CTHT_0006190 (Putative ubiquitin fusion degradation protein), Chaetomium thermophilum [G0RYC4]

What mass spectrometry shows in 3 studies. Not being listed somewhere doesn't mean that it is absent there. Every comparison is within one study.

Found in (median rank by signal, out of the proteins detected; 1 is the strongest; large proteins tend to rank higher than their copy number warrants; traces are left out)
* cultured cells  #1000 of 5000 (1 study)
* mycelium  #1300 of 3700 (1 study)

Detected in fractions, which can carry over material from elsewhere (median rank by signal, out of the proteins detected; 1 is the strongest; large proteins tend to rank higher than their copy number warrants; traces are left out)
* cultured cells, high-molecular-weight SEC fractions  #640 of 3000 (1 study)